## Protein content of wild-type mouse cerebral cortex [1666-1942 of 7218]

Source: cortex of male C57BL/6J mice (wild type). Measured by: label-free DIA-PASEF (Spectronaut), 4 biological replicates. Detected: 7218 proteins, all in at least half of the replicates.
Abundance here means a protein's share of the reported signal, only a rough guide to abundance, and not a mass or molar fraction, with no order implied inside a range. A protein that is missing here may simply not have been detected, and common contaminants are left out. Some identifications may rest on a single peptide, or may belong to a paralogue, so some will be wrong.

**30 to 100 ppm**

| gene | description |
| --- | --- |
| Abcb7 | Iron-sulfur clusters transporter ABCB7, mitochondrial |
| Abcb8 | Mitochondrial potassium channel ATP-binding subunit |
| Abhd16a | Phosphatidylserine lipase ABHD16A |
| Abi2 | Abl interactor 2 |
| Ablim1 | Actin-binding LIM protein 1 |
| Ablim2 | Isoform of Q8BL65, Actin-binding LIM protein 2 |
| Acadm | Medium-chain specific acyl-CoA dehydrogenase, mitochondrial |
| Acadvl | Very long-chain specific acyl-CoA dehydrogenase, mitochondrial |
| Acan | Aggrecan core protein |
| Acot13 | Acyl-coenzyme A thioesterase 13 |
| Acsf2 | Medium-chain acyl-CoA ligase ACSF2, mitochondrial |
| Acyp2 | Acylphosphatase-2 |
| Adcy9 | Adenylate cyclase type 9 |
| Adprs | ADP-ribosylhydrolase ARH3 |
| Ago1 | Protein argonaute-1 |
| Aldh1b1 | Aldehyde dehydrogenase X, mitochondrial |
| Ampd2 | AMP deaminase 2 |
| Anxa11 | Annexin A11 |
| Anxa3 | Annexin A3 |
| Ap3s2 | AP-3 complex subunit sigma-2 |
| Apex1 | DNA repair nuclease/redox regulator APEX1 |
| Api5 | Apoptosis inhibitor 5 |
| Apmap | Adipocyte plasma membrane-associated protein |
| Appl1 | DCC-interacting protein 13-alpha |
| Appl2 | DCC-interacting protein 13-beta |
| Araf | Isoform of P04627, Serine/threonine-protein kinase A-Raf |
| Arl8b | ADP-ribosylation factor-like protein 8B |
| Armc1 | Armadillo repeat-containing protein 1 |
| Arsb | Arylsulfatase B |
| Atg3 | Ubiquitin-like-conjugating enzyme ATG3 |
| Atp12a | Potassium-transporting ATPase alpha chain 2 |
| Atp6v1g1 | V-type proton ATPase subunit G 1 |
| Atxn2l | Ataxin-2-like protein |
| Auh | Methylglutaconyl-CoA hydratase, mitochondrial |
| Bag5 | BAG family molecular chaperone regulator 5 |
| Bles03 | UPF0696 protein C11orf68 homolog |
| Bola2 | BolA-like protein 2 |
| Brsk1 | Serine/threonine-protein kinase BRSK1 |
| C1ql2 | Complement C1q-like protein 2 |
| Cacna1a | Voltage-dependent P/Q-type calcium channel subunit alpha-1A |
| Cacna2d3 | Voltage-dependent calcium channel subunit alpha-2/delta-3 |
| Cacnb1 | Isoform of Q8R3Z5, Voltage-dependent L-type calcium channel subunit beta-1 |
| Cacnb3 | Voltage-dependent L-type calcium channel subunit beta-3 |
| Cacybp | Calcyclin-binding protein |
| Camk1 | Calcium/calmodulin-dependent protein kinase type 1 |
| Caprin1 | Caprin-1 |
| Ccar2 | Cell cycle and apoptosis regulator protein 2 |
| Ccdc22 | Coiled-coil domain-containing protein 22 |
| Cers2 | Ceramide synthase 2 |
| Chmp5 | Charged multivesicular body protein 5 |
| Chp1 | Calcineurin B homologous protein 1 |
| Cit | Citron Rho-interacting kinase |
| Clptm1 | Putative lipid scramblase CLPTM1 |
| Cmtm4 | CKLF-like MARVEL transmembrane domain-containing protein 4 |
| Cnbp | Isoform of P53996, Cellular nucleic acid-binding protein |
| Cntn2 | Contactin-2 |
| Copa | Coatomer subunit alpha |
| Copg2 | Coatomer subunit gamma-2 |
| Coro2a | Coronin-2A |
| Coro7 | Coronin-7 |
| Cpm | Carboxypeptidase M |
| Cpne1 | Copine-1 |
| Csnk1g1 | Casein kinase I isoform gamma-1 |
| Ctnnd1 | Catenin delta-1 |
| Ctsa | Lysosomal protective protein |
| Cyb5r3 | NADH-cytochrome b5 reductase 3 |
| Dbt | Lipoamide acyltransferase component of branched-chain alpha-keto acid dehydrogenase complex, mitochondrial |
| Dclk3 | Serine/threonine-protein kinase DCLK3 |
| Dcps | m7GpppX diphosphatase |
| Dock3 | Isoform of Q8CIQ7, Dedicator of cytokinesis protein 3 |
| Dpp3 | Dipeptidyl peptidase 3 |
| Dpy30 | Protein dpy-30 homolog |
| Dync1i2 | Isoform of O88487, Cytoplasmic dynein 1 intermediate chain 2 |
| Eef1akmt1 | EEF1A lysine methyltransferase 1 |
| Eif3f | Eukaryotic translation initiation factor 3 subunit F |
| Eif3i | Eukaryotic translation initiation factor 3 subunit I |
| Eif3l | Eukaryotic translation initiation factor 3 subunit L |
| Eif4g1 | Eukaryotic translation initiation factor 4 gamma 1 |
| Elmo2 | Engulfment and cell motility protein 2 |
| Emc3 | ER membrane protein complex subunit 3 |
| Emd | Emerin |
| Entpd2 | Ectonucleoside triphosphate diphosphohydrolase 2 |
| Eny2 | Transcription and mRNA export factor ENY2 |
| Epn1 | Epsin-1 |
| Eva1a | Protein eva-1 homolog A |
| Fam169a | Soluble lamin-associated protein of 75 kDa |
| Fam210a | Protein FAM210A |
| Fam241b | Protein FAM241B |
| Fam98a | Protein FAM98A |
| Farsa | Phenylalanine--tRNA ligase alpha subunit |
| Farsb | Phenylalanine--tRNA ligase beta subunit |
| Fga | Fibrinogen alpha chain |
| Fhl1 | Four and a half LIM domains protein 1 |
| Fkbp2 | Peptidyl-prolyl cis-trans isomerase FKBP2 |
| Fundc2 | FUN14 domain-containing protein 2 |
| Fyn | Tyrosine-protein kinase Fyn |
| Gabrg2 | Gamma-aminobutyric acid receptor subunit gamma-2 |
| Gal3st4 | Isoform of Q3V1B8, Galactose-3-O-sulfotransferase 4 |
| Gatm | Glycine amidinotransferase, mitochondrial |
| Gclm | Glutamate--cysteine ligase regulatory subunit |
| Gm20498 | Isoform of Q9D6K5, Predicted gene 20498 |
| Gm49486 | Galectin |
| Gmpr2 | GMP reductase 2 |
| Gng13 | Guanine nucleotide-binding protein G(I)/G(S)/G(O) subunit gamma-13 |
| Gpt | Alanine aminotransferase 1 |
| Gria1 | Glutamate receptor 1 |
| Gria3 | Glutamate receptor 3 |
| Grk2 | Beta-adrenergic receptor kinase 1 |
| Grpel1 | GrpE protein homolog 1, mitochondrial |
| Gsk3a | Glycogen synthase kinase-3 alpha |
| H2ax | Histone H2AX |
| H3c1 | Histone H3.1 |
| Habp4 | Intracellular hyaluronan-binding protein 4 |
| Hcn4 | Potassium/sodium hyperpolarization-activated cyclic nucleotide-gated channel 4 |
| Hdhd3 | Haloacid dehalogenase-like hydrolase domain-containing protein 3 |
| Hmgb3 | High mobility group protein B3 |
| Hnrnph1 | Heterogeneous nuclear ribonucleoprotein H |
| Hnrnpll | Heterogeneous nuclear ribonucleoprotein L-like |
| Hpx | Hemopexin |
| Hsd17b8 | (3R)-3-hydroxyacyl-CoA dehydrogenase |
| Htt | Huntingtin |
| Hyou1 | Hypoxia up-regulated protein 1 |
| Iars1 | Isoleucine--tRNA ligase, cytoplasmic |
| Igsf9b | Protein turtle homolog B |
| Ilf3 | Interleukin enhancer-binding factor 3 |
| Inpp1 | Inositol polyphosphate 1-phosphatase |
| Inpp4a | Isoform of Q9EPW0, Type I inositol 3,4-bisphosphate 4-phosphatase |
| Inpp5a | Inositol polyphosphate-5-phosphatase A |
| Ist1 | IST1 homolog |
| Itfg1 | T-cell immunomodulatory protein |
| Itgb1 | Integrin beta-1 |
| Itsn2 | Isoform of Q9Z0R6, Intersectin-2 |
| Jpt1 | Jupiter microtubule associated homolog 1 |
| Kbtbd11 | Kelch repeat and BTB domain-containing protein 11 |
| Kcnma1 | Isoform of Q08460, Calcium-activated potassium channel subunit alpha-1 |
| Kpna3 | Importin subunit alpha-4 |
| Kpna4 | Importin subunit alpha-3 |
| Lamb2 | Laminin subunit beta-2 |
| Lbh | Protein LBH |
| Lin7c | Protein lin-7 homolog C |
| Lnpk | Endoplasmic reticulum junction formation protein lunapark |
| Lrpap1 | Alpha-2-macroglobulin receptor-associated protein |
| Lsm12 | Protein LSM12 |
| Lsm14a | Protein LSM14 homolog A |
| Lsm8 | U6 snRNA-associated Sm-like protein LSm8 |
| Lypla1 | Acyl-protein thioesterase 1 |
| Macrod2 | ADP-ribose glycohydrolase MACROD2 |
| Magoh/Magohb | Protein mago nashi homolog |
| Map6d1 | MAP6 domain-containing protein 1 |
| Map7d1 | MAP7 domain-containing protein 1 |
| Mapk8ip3 | C-Jun-amino-terminal kinase-interacting protein 3 |
| Mark1 | Serine/threonine-protein kinase MARK1 |
| Mark3 | MAP/microtubule affinity-regulating kinase 3 |
| Mblac2 | Acyl-coenzyme A thioesterase MBLAC2 |
| Mccc1 | Methylcrotonoyl-CoA carboxylase subunit alpha, mitochondrial |
| Metap2 | Methionine aminopeptidase 2 |
| Mfn2 | Mitofusin-2 |
| Midn | Midnolin |
| Mogs | Mannosyl-oligosaccharide glucosidase |
| Mpc1 | Mitochondrial pyruvate carrier 1 |
| Mpst | 3-mercaptopyruvate sulfurtransferase |
| Mrpl15 | Large ribosomal subunit protein uL15m |
| Mtmr1 | Phosphatidylinositol-3-phosphate phosphatase MTMR1 |
| Mtnd4 | NADH-ubiquinone oxidoreductase chain 4 |
| Mtx1 | Metaxin-1 |
| Nbea | Neurobeachin |
| Ndufa1 | NADH dehydrogenase [ubiquinone] 1 alpha subcomplex subunit 1 |
| Ndufaf2 | NADH dehydrogenase [ubiquinone] 1 alpha subcomplex assembly factor 2 |
| Nf1 | Neurofibromin |
| Nfs1 | Cysteine desulfurase |
| Nipbl | Nipped-B-like protein |
| Nkain4 | Sodium/potassium-transporting ATPase subunit beta-1-interacting protein 4 |
| Nlgn1 | Neuroligin-1 |
| Nrxn1 | Neurexin-1 |
| Nudt10/Nudt11 | Diphosphoinositol polyphosphate phosphohydrolase 3-alpha |
| Parp3 | Protein mono-ADP-ribosyltransferase PARP3 |
| Pcbd1 | Pterin-4-alpha-carbinolamine dehydratase |
| Pcdhga1 | Isoform of Q91XW9, MCG133388, isoform CRA_t |
| Pck2 | Phosphoenolpyruvate carboxykinase [GTP], mitochondrial |
| Pcnp | PEST proteolytic signal-containing nuclear protein |
| Pcyt2 | Ethanolamine-phosphate cytidylyltransferase |
| Pde10a | cAMP and cAMP-inhibited cGMP 3',5'-cyclic phosphodiesterase 10A |
| Pdia4 | Protein disulfide-isomerase A4 |
| Pdpk1 | 3-phosphoinositide-dependent protein kinase 1 |
| Pex5l | Isoform of Q8C437, PEX5-related protein |
| Pfas | Phosphoribosylformylglycinamidine synthase |
| Pfdn6 | Prefoldin subunit 6 |
| Pgbd5 | PiggyBac transposable element-derived protein 5 |
| Pgm3 | Phosphoacetylglucosamine mutase |
| Pgrmc2 | Membrane-associated progesterone receptor component 2 |
| Pigt | GPI-anchor transamidase component PIGT |
| Plaa | Phospholipase A-2-activating protein |
| Plcxd3 | PI-PLC X domain-containing protein 3 |
| Plxnb1 | Plexin-B1 |
| Polr2a | DNA-directed RNA polymerase II subunit RPB1 |
| Ppil1 | Peptidyl-prolyl cis-trans isomerase-like 1 |
| Ppp2r2d | Serine/threonine-protein phosphatase 2A 55 kDa regulatory subunit B delta isoform |
| Ppp2r5c | Serine/threonine-protein phosphatase 2A 56 kDa regulatory subunit gamma isoform |
| Ppt1 | Palmitoyl-protein thioesterase 1 |
| Prdx4 | Peroxiredoxin-4 |
| Prepl | Prolyl endopeptidase-like |
| Prodh | Proline dehydrogenase 1, mitochondrial |
| Prpsap2 | Phosphoribosyl pyrophosphate synthase-associated protein 2 |
| Prrt1 | Proline-rich transmembrane protein 1 |
| Psma4 | Proteasome subunit alpha type-4 |
| Psmc4 | 26S proteasome regulatory subunit 6B |
| Psph | Phosphoserine phosphatase |
| Pycr1 | Pyrroline-5-carboxylate reductase 1, mitochondrial |
| Qars1 | Glutamine--tRNA ligase |
| Rab17 | Ras-related protein Rab-17 |
| Rab23 | Isoform of P35288, RAB23, member RAS oncogene family, isoform CRA_a |
| Rab3gap1 | Rab3 GTPase-activating protein catalytic subunit |
| Rabl6 | Rab-like protein 6 |
| Rars1 | Arginine--tRNA ligase, cytoplasmic |
| Rbm12 | RNA-binding protein 12 |
| Rbm27 | RNA-binding protein 27 |
| Rbm3 | RNA-binding protein 3 |
| Rcan1 | Calcipressin-1 |
| Reep2 | Receptor expression-enhancing protein 2 |
| Rgs10 | Regulator of G-protein signaling 10 |
| Rgs7bp | Regulator of G-protein signaling 7-binding protein |
| Rpl24 | Large ribosomal subunit protein eL24 |
| Rpl30 | Large ribosomal subunit protein eL30 |
| Rps5 | Small ribosomal subunit protein uS7 |
| Rtcb | RNA-splicing ligase RtcB homolog |
| Ryr2 | Isoform of E9Q401, Ryanodine receptor 2 |
| Safb2 | Scaffold attachment factor B2 |
| Sar1a | Isoform of P36536, GTP-binding protein SAR1a |
| Scarb2 | Lysosome membrane protein 2 |
| Sf3b3 | Splicing factor 3B subunit 3 |
| Sgtb | Small glutamine-rich tetratricopeptide repeat-containing protein beta |
| Sh3bgrl2 | SH3 domain-binding glutamic acid-rich-like protein 2 |
| Sh3gl1 | Endophilin-A2 |
| Shisa7 | Protein shisa-7 |
| Slc25a27 | Mitochondrial uncoupling protein 4 |
| Slc38a3 | Sodium-coupled neutral amino acid transporter 3 |
| Slc6a7 | Sodium-dependent proline transporter |
| Slirp | SRA stem-loop-interacting RNA-binding protein, mitochondrial |
| Sncg | Gamma-synuclein |
| Snrpd1 | Small nuclear ribonucleoprotein Sm D1 |
| Snrpd3 | Small nuclear ribonucleoprotein Sm D3 |
| Snrpg | Small nuclear ribonucleoprotein G |
| Sort1 | Sortilin |
| Spag9 | C-Jun-amino-terminal kinase-interacting protein 4 |
| Stim1 | Stromal interaction molecule 1 |
| Stk17b | Serine/threonine-protein kinase 17B |
| Strn3 | Striatin-3 |
| Sugt1 | Protein SGT1 homolog |
| Svip | Small VCP/p97-interacting protein |
| Syt12 | Synaptotagmin-12 |
| Tagln2 | Transgelin-2 |
| Tanc2 | Protein TANC2 |
| Tbc1d24 | TBC1 domain family member 24 |
| Tfg | TFG protein |
| Thnsl1 | Threonine synthase-like 1 |
| Tial1 | Isoform of P70318, Nucleolysin TIAR |
| Timm29 | Mitochondrial import inner membrane translocase subunit Tim29 |
| Timm9 | Mitochondrial import inner membrane translocase subunit Tim9 |
| Tiprl | TIP41-like protein |
| Tmed2 | Transmembrane emp24 domain-containing protein 2 |
| Tmem109 | Voltage-gated monoatomic cation channel TMEM109 |
| Tmem35a | Novel acetylcholine receptor chaperone |
| Tmod2 | Tropomodulin-2 |
| Trap1 | Heat shock protein 75 kDa, mitochondrial |
| Ube2o | (E3-independent) E2 ubiquitin-conjugating enzyme UBE2O |
| Ubr4 | E3 ubiquitin-protein ligase UBR4 |
| Ufd1 | Ubiquitin recognition factor in ER-associated degradation protein 1 |
| Umad1 | Isoform of E0CX23, MCG2776, isoform CRA_a |
| Uso1 | General vesicular transport factor p115 |
| Vbp1 | Prefoldin subunit 3 |
| Vcl | Vinculin |
| Vps4b | Vacuolar protein sorting-associated protein 4B |
| Vta1 | Vacuolar protein sorting-associated protein VTA1 homolog |
| Vwa5a | von Willebrand factor A domain-containing protein 5A |
| Wdr48 | WD repeat-containing protein 48 |
| Wdr77 | Methylosome protein WDR77 |
| Zyx | Zyxin |